Title: NP_001231078.1 – COP9 signalosome complex subunit 3, Sus scrofa

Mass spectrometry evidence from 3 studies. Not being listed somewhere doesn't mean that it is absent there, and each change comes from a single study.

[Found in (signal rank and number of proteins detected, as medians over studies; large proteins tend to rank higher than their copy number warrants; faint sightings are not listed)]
• muscle satellite cells [no. 1300 of 2700 (1 study)]
• skeletal muscle [no. 1100 of 1800 (2 studies, 1000 to 1200)]
• skeletal muscle (thigh) [no. 1100 of 1700 (1 study)]
• heart [no. 1200 of 1700 (1 study)]